Title: LOC_Os03g02960 (Nascent polypeptide-associated complex alpha subunit, putative, expressed), Oryza sativa

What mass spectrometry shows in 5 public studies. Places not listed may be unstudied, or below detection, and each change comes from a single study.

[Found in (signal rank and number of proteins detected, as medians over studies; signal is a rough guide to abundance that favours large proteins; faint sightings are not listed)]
anther — #530 of 1700 (1 study)
shoot — #910 of 4300 (1 study)
shoot (Oryza sativa with Rhizoctonia solani) — #1000 of 4300 (1 study)
leaf — #1400 of 2900 (3 studies, 340 to 1900)